## Human MCF-7 breast cancer cells after 2 days of giredestrant versus vehicle: neutral lipids

Giredestrant is a selective estrogen receptor degrader used against estrogen receptor-positive breast cancer such as the MCF-7 line. Cells were treated with 0.6 nM giredestrant or DMSO vehicle for 48 hours, and triacylglycerols, diacylglycerols, ceramides and hexosylceramides were measured.

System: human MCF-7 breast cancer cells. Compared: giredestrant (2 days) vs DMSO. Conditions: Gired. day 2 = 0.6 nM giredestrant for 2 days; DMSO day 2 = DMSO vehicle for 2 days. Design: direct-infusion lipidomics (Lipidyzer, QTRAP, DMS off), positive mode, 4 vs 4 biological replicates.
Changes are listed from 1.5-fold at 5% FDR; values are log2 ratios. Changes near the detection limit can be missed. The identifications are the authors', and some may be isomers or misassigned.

Of 192 compounds compared, 42 were higher and none lower in “Gired. day 2” than in “DMSO day 2”.

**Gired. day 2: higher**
molecule,log2 ratio
TG 14:1_34:1,+0.8
TG 20:4_32:1,+0.8
TG 20:4_32:0,+0.8
TG 20:4_34:1,+0.8
TG 16:0_32:0,+0.8
TG 20:4_34:0,+0.8
TG 16:0_30:0,+0.8
TG 18:0_34:1,+0.7
TG 18:0_38:5,+0.7
TG 16:1_32:0,+0.7
TG 16:0_32:1,+0.7
TG 18:0_32:1,+0.7
TG 18:0_32:0,+0.7
TG 20:4_36:1,+0.7
TG 16:0_34:0,+0.7
TG 14:0_32:1,+0.7
TG 16:0_30:1,+0.7
TG 16:0_32:2,+0.7
TG 14:0_32:0,+0.7
TG 16:0_34:1,+0.7
TG 16:0_36:1,+0.7
TG 16:1_32:1,+0.7
TG 16:1_30:0,+0.7
TG 18:0_34:2,+0.6
TG 18:0_36:1,+0.6
TG 18:1_32:0,+0.6
TG 16:0_38:5,+0.6
TG 16:1_34:0,+0.6
TG 18:2_32:1,+0.6
TG 20:4_36:0,+0.6
TG 18:1_34:0,+0.6
TG 14:0_34:1,+0.6
TG 18:2_32:0,+0.6
TG 16:0_38:4,+0.6
TG 18:0_30:0,+0.6
TG 18:0_36:3,+0.6
TG 20:4_36:2,+0.6
TG 18:0_32:2,+0.6
TG 18:0_30:1,+0.6
TG 14:0_34:0,+0.6
TG 16:1_30:1,+0.6
TG 18:1_30:0,+0.6

The rise spans saturated, monounsaturated and arachidonate-containing triacylglycerols alike, and none is significantly lower, so this early response looks like a general increase in stored fat rather than a specific acyl-chain shift. Triacylglycerol levels fall over time in vehicle-treated cultures, so part of the gap may reflect treated cells staying closer to their starting state.